== Voltage-dependent P/Q-type calcium channel subunit alpha-1A (CACNA1A) in Homo sapiens [O00555] ==

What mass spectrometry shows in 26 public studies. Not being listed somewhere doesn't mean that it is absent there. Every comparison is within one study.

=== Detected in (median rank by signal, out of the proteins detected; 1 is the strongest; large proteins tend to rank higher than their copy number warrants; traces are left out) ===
dentate gyrus; rank 480 of 4900 (1 study)
CA1 region of hippocampus; rank 1200 of 5300 (1 study)
prefrontal cortex; rank 1500 of 8500 (1 study)
white matter; rank 2500 of 6900 (1 study)
frontal cortex; rank 2000 of 4100 (1 study)
perirhinal cortex; rank 2300 of 4900 (1 study)
hippocampus; rank 2400 of 4700 (2 studies, 2000 to 2700)
cerebral cortex; rank 2700 of 5500 (4 studies, 2100 to 3100)
cerebellum; rank 2300 of 3800 (3 studies, 2000 to 2700)
substantia nigra; rank 2900 of 5200 (1 study)
OCI-Ly1 cells; rank 3600 of 7900 (1 study)
entorhinal cortex; rank 2900 of 4800 (1 study)
hippocampal graft (Homo sapiens with Mus musculus); rank 3700 of 7600 (1 study)
Caco-2 cells (Homo sapiens with Severe acute respiratory syndrome coronavirus 2); rank 3100 of 4900 (1 study)
ovarian tumor; rank 3900 of 7300 (1 study)
HUVEC; rank 4500 of 6500 (1 study)

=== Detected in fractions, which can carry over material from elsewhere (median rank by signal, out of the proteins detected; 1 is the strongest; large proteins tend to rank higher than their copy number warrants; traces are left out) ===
angular gyrus, sarkosyl-insoluble fraction; rank 1700 of 7500 (1 study)

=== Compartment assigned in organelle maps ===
nucleus (UniProt gives cell membrane); NCI-H727 cells

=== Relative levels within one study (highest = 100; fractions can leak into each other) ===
MN-60 cells 100, REH cells 84, RCH-ACV cells 69, HAL-01 cells 55, down to RPMI-8402 cells 4

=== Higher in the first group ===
EBV infection (4 days) vs uninfected, in primary B cells isolated from human peripheral blood and cultured: 1.7x (n=3)
ancestral SARS-CoV-2 (7 days) vs not infected, in human Calu-3 lung adenocarcinoma cells: 1.3x (n=3)
cortical organoids (BrainPhys medium) vs undifferentiated iPSCs, in 10-week cortical organoids differentiated from human induced pluripotent stem cells vs human induced pluripotent stem cells (UCLiOO017-A-1 line): quantified only in BrainPhys organoid (n=3)
replicative senescence vs proliferative, both treated with 8 uM Bortezomib for 4 h, in human IMR90 lung fibroblasts: quantified only in Senescent + Bortezomib (n=4)
day 34 vs day 22 of differentiation, in kidney organoids differentiated from human induced pluripotent stem cells: 5.3x (n=3)

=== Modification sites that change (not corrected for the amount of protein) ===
T1983 phosphorylation (O00555): 10% serum (10 min) vs untreated, in human cardiac myocytes (HCM) in culture: 2x lower (n=4)